## Epidermal growth factor receptor substrate 15-like 1 (EPS15L1) in Homo sapiens [Q9UBC2] (entries 1 to 237 of 951)

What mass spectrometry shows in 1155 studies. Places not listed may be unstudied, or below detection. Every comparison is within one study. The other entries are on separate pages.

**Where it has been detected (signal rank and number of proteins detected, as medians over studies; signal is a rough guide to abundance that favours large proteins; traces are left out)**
hepatocyte spheroids — no. 150 of 3100 (1 study)
MCF7-TR cells — no. 110 of 1300 (1 study)
LM2 cells — no. 380 of 7400 (1 study)
OCI-Ly1 cells — no. 400 of 7900 (1 study)
BeWo b30 cells — no. 290 of 4000 (1 study)
MCF7 and T47D cells — no. 420 of 7400 (1 study)
HFFF-TERT fibroblasts (Homo sapiens with human cytomegalovirus) — no. 370 of 5800 (1 study)
iPSC-derived neuronal cells — no. 470 of 7600 (1 study)
cervical squamous cell carcinoma cells — no. 490 of 6300 (1 study)
iPSC-derived neural cells — no. 560 of 8300 (1 study)
iPSC-derived retinal pigment epithelium — no. 560 of 7600 (1 study)
HFFF2 cells (Homo sapiens with Human betaherpesvirus 5) — no. 630 of 6800 (1 study)
mammary xenograft tumor (Homo sapiens with Mus musculus) — no. 690 of 8100 (1 study)
JJN-3 cells — no. 710 of 8400 (1 study)
HFFF-TERT fibroblasts (Homo sapiens with Human betaherpesvirus 5) — no. 660 of 7000 (2 studies, 490 to 830)
fibroblasts (Homo sapiens with human cytomegalovirus) — no. 670 of 6600 (1 study)
testis — no. 660 of 5700 (1 study)
mesangial cells — no. 730 of 6800 (1 study)
THP-1 macrophages (Homo sapiens with Vaccinia virus) — no. 770 of 7200 (1 study)
RC-K8 cells — no. 800 of 7800 (1 study)
MEL202 R625G-DEG cells — no. 820 of 7900 (1 study)
ovarian clear cell carcinoma cells — no. 720 of 6100 (1 study)
MRC-5 cells (Homo sapiens with Simian adenovirus Y25 with Severe acute respiratory syndrome coronavirus 2) — no. 720 of 5900 (1 study)
TEX cells — no. 770 of 6800 (1 study)
NCI-H929 cells — no. 870 of 8500 (1 study)
HFFF-TERT fibroblasts — no. 780 of 6900 (2 studies, 710 to 860)
SNU-C5 cells — no. 860 of 8000 (1 study)
SNU-C5 cells (Homo sapiens with Escherichia coli) — no. 920 of 9100 (1 study)
NALM-6 cells — no. 880 of 8100 (1 study)
HFFF2 cells — no. 800 of 6700 (1 study)
prefrontal cortex — no. 700 of 5000 (2 studies, 600 to 800)
kidney tubulointerstitium — no. 820 of 6800 (1 study)
K029A cells — no. 810 of 6600 (1 study)
HFFF-TERT fibroblasts (Homo sapiens with Vaccinia virus) — no. 840 of 6900 (2 studies, 750 to 930)
TIG-3 cells — no. 850 of 6700 (1 study)
dorsolateral prefrontal cortex — no. 560 of 2800 (1 study)
GSC456 glioblastoma stem cells — no. 880 of 7000 (1 study)
A549 cells (Homo sapiens with Simian adenovirus Y25 with Severe acute respiratory syndrome coronavirus 2) — no. 850 of 6400 (1 study)
fibroblasts (Homo sapiens with Murine respirovirus) — no. 920 of 7300 (1 study)
renal proximal tubular epithelial cells — no. 940 of 7500 (1 study)
urothelial cells (Homo sapiens with BK polyomavirus) — no. 960 of 7500 (1 study)
synovial membrane — no. 930 of 7000 (1 study)
urothelial cells — no. 970 of 7500 (1 study)
renal proximal tubular epithelial cells (Homo sapiens with BK polyomavirus) — no. 980 of 7500 (1 study)
platelets — no. 640 of 3100 (7 studies, 240 to 1300)
NCI-H1568 cells — no. 980 of 7200 (1 study)
cultured breast cell line — no. 970 of 6900 (1 study)
pericytes (Homo sapiens with Human immunodeficiency virus 1 with Severe acute respiratory syndrome coronavirus 2) — no. 940 of 6500 (1 study)
lentoid bodies — no. 1100 of 8700 (1 study)
HCCLM3 cells — no. 900 of 5800 (1 study)
hippocampal graft (Homo sapiens with Mus musculus) — no. 1000 of 7600 (1 study)
NB1 cells — no. 1100 of 8300 (2 studies, 530 to 1600)
osteosarcoma cells — no. 1000 of 7100 (1 study)
giant cell tumor of bone cells — no. 1000 of 7000 (1 study)
pericytes (Homo sapiens with Severe acute respiratory syndrome coronavirus 2) — no. 1000 of 6500 (1 study)
blood platelets — no. 630 of 2600 (4 studies, 350 to 900)
stem cell-derived islets — no. 850 of 4700 (1 study)
nasal mucosa — no. 790 of 4000 (1 study)
temporal cortex — no. 870 of 4800 (2 studies, 790 to 950)
MDA-MB-231-LM2 cells — no. 940 of 5600 (1 study)
osteoblasts — no. 1100 of 7100 (1 study)
SK-MEL-28 cells — no. 1300 of 11000 (1 study)
cerebral cortex — no. 960 of 5500 (5 studies, 800 to 1400)
pleura — no. 980 of 5500 (1 study)
perirhinal cortex — no. 920 of 4900 (1 study)
entorhinal cortex — no. 910 of 4800 (1 study)
B cells — no. 880 of 4400 (2 studies, 840 to 910)
synovial fibroblasts — no. 850 of 4100 (2 studies, 600 to 1100)
heart left ventricle — no. 1100 of 6800 (2 studies, 730 to 1500)
KBM-7 cells — no. 1200 of 7500 (1 study)
retinal pigment epithelium — no. 1100 of 7100 (1 study)
1BR3-hTERT cells — no. 1200 of 7400 (1 study)
hippocampus — no. 880 of 4100 (4 studies, 700 to 1100)
SNU-423 cells — no. 1100 of 6600 (1 study)
HaCaT cells (Homo sapiens with Human alphaherpesvirus 1) — no. 1000 of 5800 (1 study)
iPSC-derived astrocytes (Homo sapiens with JC polyomavirus) — no. 1200 of 7600 (1 study)
hTERT RPE-1 cells — no. 1200 of 7100 (3 studies, 660 to 2500)
Hep3B2.1-7 cells — no. 1200 of 6600 (1 study)
induced neurons — no. 1100 of 5900 (5 studies, 440 to 2500)
MRC-5 cells — no. 1000 of 4700 (2 studies, 660 to 1300)
T2 cells — no. 1000 of 4700 (1 study)
kidney tubular epithelial cells — no. 1400 of 9200 (1 study)
SaOS-2 cells — no. 1200 of 7000 (1 study)
1321N1 cells — no. 1500 of 11000 (1 study)
CA1 region of hippocampus — no. 1100 of 5300 (1 study)
embryoid bodies — no. 1300 of 7200 (1 study)
right atrium — no. 1100 of 5200 (2 studies, 830 to 1300)
iPSC-derived dopaminergic neurons — no. 1400 of 8800 (1 study)
A375R cells — no. 1100 of 5600 (1 study)
luminal progenitor cells — no. 1200 of 5800 (1 study)
coronary artery smooth muscle cells — no. 940 of 3800 (1 study)
MDA-MB-436 cells — no. 620 of 1600 (1 study)
COR-L24 cells — no. 1400 of 8500 (1 study)
pancreatic neuroendocrine neoplasm — no. 1300 of 7000 (1 study)
cartilage chondrocytes — no. 880 of 3100 (1 study)
hCMEC/D3 cells — no. 1200 of 5500 (2 studies, 800 to 1600)
medulloblastoma — no. 1400 of 7700 (2 studies, 1100 to 1700)
pericytes — no. 1300 of 6500 (1 study)
KG-1a cells — no. 1200 of 6000 (1 study)
Ewing sarcoma xenograft tumors (Homo sapiens with Mus musculus) — no. 1200 of 5600 (1 study)
lymphoblastoid cells — no. 970 of 3600 (2 studies, 720 to 1200)
pancreatic tumor — no. 1400 of 7600 (3 studies, 1400 to 1600)
UT-7 cells — no. 1200 of 5900 (1 study)
cholangiocytes — no. 1400 of 7500 (1 study)
HCA2 fibroblasts — no. 730 of 2000 (1 study)
intestinal epithelial cell monolayers — no. 1200 of 5500 (1 study)
MDA-MB-468 cells — no. 1200 of 5600 (5 studies, 940 to 1600)
TT cells — no. 1500 of 8100 (1 study)
BT-20 cells — no. 1300 of 6000 (2 studies, 860 to 1700)
peripheral blood mononuclear cells — no. 1300 of 5900 (5 studies, 420 to 1600)
iris — no. 880 of 2800 (1 study)
SKOV3-IP1 cells — no. 1300 of 6300 (1 study)
OCI-AML5 cells — no. 1300 of 5900 (1 study)
KYSE-270 cells — no. 1500 of 8300 (1 study)
LNCaP AI cells — no. 1400 of 6700 (1 study)
motor cortex — no. 940 of 3000 (1 study)
white matter — no. 1200 of 4700 (2 studies, 680 to 1700)
U-87 MG cells — no. 1500 of 7400 (3 studies, 1200 to 1500)
embryonic stem cells — no. 1500 of 7200 (5 studies, 1000 to 2000)
LNCaP cells — no. 1300 of 6000 (7 studies, 850 to 2500)
tumor — no. 1400 of 6200 (1 study)
Mast97 cells — no. 1600 of 8700 (1 study)
pancreatic cancer cell lines — no. 1000 of 3500 (1 study)
cancer cell lines — no. 1500 of 7300 (1 study)
cerebellum — no. 1100 of 3700 (5 studies, 660 to 1700)
A549-hACE2 cells — no. 1400 of 6700 (1 study)
trophoblast stem cells — no. 1300 of 5200 (2 studies, 460 to 2100)
bone marrow stromal stem cells — no. 1100 of 3700 (1 study)
low-grade serous ovarian carcinoma cell lines — no. 1300 of 5500 (1 study)
spleen — no. 1000 of 3200 (1 study)
liver endothelial cells — no. 1600 of 8400 (1 study)
fibroblasts — no. 1500 of 7000 (4 studies, 920 to 2100)
coronary artery endothelial cells — no. 1200 of 4700 (3 studies, 1100 to 2600)
H1299 cells — no. 1500 of 7300 (3 studies, 670 to 2200)
SW1990 cells — no. 1500 of 7000 (1 study)
LS180 cells — no. 1900 of 11000 (1 study)
CD34+ hematopoietic stem/progenitor cells — no. 1500 of 7000 (1 study)
A549-hACE2 cells (Homo sapiens with Severe acute respiratory syndrome coronavirus 2) — no. 1500 of 6700 (1 study)
iPSC-derived microglia — no. 1200 of 4800 (4 studies, 1100 to 3200)
A-498 cells — no. 1300 of 5300 (2 studies, 560 to 2100)
BJ-5ta cells — no. 1400 of 6400 (1 study)
mesenchymal stem cells — no. 1400 of 6300 (3 studies, 1200 to 1900)
MAST109 cells — no. 1700 of 8700 (1 study)
KCNR cells — no. 1700 of 8700 (1 study)
ARPE-19 cells — no. 1500 of 6600 (2 studies, 790 to 2200)
mitral valve — no. 1000 of 3000 (1 study)
organotypic epidermis — no. 1500 of 6700 (1 study)
cerebellar cortex — no. 720 of 1500 (1 study)
UPMM3 cells — no. 1100 of 3200 (1 study)
astrocytes (Homo sapiens with Severe acute respiratory syndrome coronavirus 2) — no. 1400 of 5600 (1 study)
SK-N-BE(2) cells — no. 1500 of 6600 (2 studies)
naive pluripotent stem cells — no. 1200 of 4300 (1 study)
Kasumi-1 cells — no. 1300 of 5000 (2 studies, 770 to 1900)
liver spheroids — no. 1500 of 5900 (1 study)
medulloblastoma tumor — no. 1700 of 8300 (1 study)
MCF-7 cells — no. 1300 of 4600 (31 studies, middle half 1100 to 1500)
KG-1 cells — no. 1500 of 6000 (1 study)
bone marrow reticulocytes — no. 790 of 1700 (1 study)
brain — no. 1400 of 5100 (3 studies, 1300 to 1700)
carotid artery — no. 890 of 2200 (1 study)
fibroblasts (Homo sapiens with Human betaherpesvirus 5) — no. 1600 of 6900 (1 study)
stem cell-derived cardiomyocyte aggregates — no. 1200 of 4000 (1 study)
LS1034 cells — no. 1700 of 7900 (1 study)
D283 Med cells — no. 1900 of 9600 (1 study)
cerebral organoids — no. 1500 of 5700 (8 studies, middle half 1100 to 2000)
T47D cells — no. 1300 of 4300 (8 studies, middle half 940 to 1500)
colon — no. 1300 of 4400 (5 studies, 530 to 1900)
NCM460 cells — no. 710 of 1300 (1 study)
adipocytes — no. 1100 of 3000 (1 study)
NT2 cells — no. 1500 of 6100 (2 studies, 1200 to 1800)
MNT-1 cells — no. 1500 of 5800 (2 studies, 920 to 2000)
blood serum — no. 700 of 1300 (1 study)
cardiac endothelial cells — no. 1800 of 8400 (1 study)
A549-ACE2 cells (Homo sapiens with Severe acute respiratory syndrome coronavirus 2) — no. 1500 of 5700 (3 studies, 1100 to 3500)
lung endothelial cells — no. 1800 of 8500 (1 study)
left atrium — no. 1400 of 5300 (1 study)
mature monocyte-derived dendritic cells (Homo sapiens with human herpesvirus 2) — no. 1200 of 3800 (1 study)
MV4-11 cells — no. 1600 of 6700 (5 studies, 1300 to 2600)
MFM223 and MDA-MB-231 cells — no. 1600 of 6900 (1 study)
red blood cells — no. 570 of 840 (1 study)
iPSC-derived astrocytes — no. 1600 of 6800 (4 studies, 1100 to 2200)
A1847 cells — no. 1300 of 4400 (1 study)
choroid plexus organoids — no. 1600 of 6300 (1 study)
lymphoma cell lines — no. 1900 of 9100 (1 study)
SK-BR-3 cells — no. 1500 of 5600 (3 studies, 1400 to 1900)
kidney endothelial cells — no. 1800 of 8500 (1 study)
UPMD2 cells — no. 1100 of 3200 (1 study)
ABC-1 cells — no. 1100 of 3300 (1 study)
blood outgrowth endothelial cells — no. 1800 of 8300 (1 study)
dermal fibroblasts — no. 1500 of 5300 (8 studies, middle half 1000 to 1800)
GP2d cells — no. 1600 of 6200 (1 study)
dermal lymphatic endothelial cells — no. 1400 of 4600 (1 study)
EOL-1 cells — no. 1500 of 5900 (1 study)
A549-ACE2 cells — no. 1500 of 5700 (3 studies, 1200 to 3300)
frontal cortex — no. 1200 of 3700 (5 studies, 580 to 1600)
AC16 cells (Homo sapiens with Severe acute respiratory syndrome coronavirus 2) — no. 1300 of 4400 (1 study)
Panc 10.05 cells — no. 1500 of 5500 (1 study)
dental pulp stem cells — no. 1300 of 4400 (1 study)
substantia nigra — no. 1400 of 5000 (2 studies, 1100 to 1700)
VL-17A cells — no. 1600 of 6100 (1 study)
UPMM2 cells — no. 1100 of 3000 (1 study)
SK-N-BE(2) cells (Homo sapiens with Human alphaherpesvirus 3) — no. 1500 of 5600 (1 study)
OVSAHO cells — no. 1400 of 5000 (1 study)
U937 cells — no. 1500 of 5400 (6 studies, 980 to 2900)
glioma stem cells — no. 1700 of 7000 (3 studies, 1400 to 2100)
bone marrow mesenchymal stem cells — no. 1500 of 5500 (2 studies, 1000 to 2000)
HCT-15 cells — no. 1600 of 5900 (2 studies, 470 to 2700)
GAMG cells — no. 1700 of 7000 (2 studies)
HFF-1 cells (Homo sapiens with Human betaherpesvirus 5) — no. 1500 of 5100 (1 study)
451Lu cells — no. 1300 of 4000 (1 study)
foreskin fibroblasts — no. 1500 of 5100 (2 studies, 920 to 2100)
colon submucosa/wall — no. 1200 of 3000 (1 study)
temporal lobe — no. 1300 of 3800 (1 study)
reticulocytes — no. 720 of 1200 (1 study)
mammary epithelial and breast cancer cell lines — no. 1400 of 4300 (1 study)
dermal microvascular endothelial cells — no. 1700 of 6700 (2 studies, 1100 to 2400)
astrocytes (Homo sapiens with Human immunodeficiency virus 1 with Severe acute respiratory syndrome coronavirus 2) — no. 1600 of 5600 (1 study)
middle temporal gyrus — no. 1200 of 3200 (1 study)
HEL cells — no. 1600 of 5500 (1 study)
22Rv1 cells — no. 1600 of 6000 (5 studies, 700 to 2700)
Tig120 fibroblasts — no. 1200 of 3500 (1 study)
MOLT-4 cells — no. 1600 of 5600 (2 studies, 1500 to 1700)
brain endothelial cells — no. 2000 of 8500 (1 study)
cortical organoids — no. 1500 of 4900 (4 studies, 490 to 2000)
BT-474 cells — no. 1600 of 5800 (4 studies, 1100 to 1900)
ME-1 cells — no. 1600 of 5800 (1 study)
A2780 cells — no. 1700 of 6100 (4 studies, 1000 to 1800)
HUVEC — no. 1700 of 6300 (6 studies, 620 to 3600)
A375 cells — no. 1700 of 6000 (13 studies, middle half 1600 to 2300)
Mono-Mac-6 cells — no. 1700 of 6000 (1 study)
RT-112 cells — no. 1100 of 2600 (1 study)
MOLM-13 cells — no. 1600 of 5800 (3 studies, 1400 to 1700)
T-ALL cells — no. 1900 of 7500 (1 study)
glioblastoma tumor — no. 1200 of 3100 (1 study)
leukemic stem/progenitor cells — no. 1900 of 7800 (1 study)
urinary bladder — no. 1500 of 4600 (1 study)
brown adipocytes — no. 1200 of 3100 (1 study)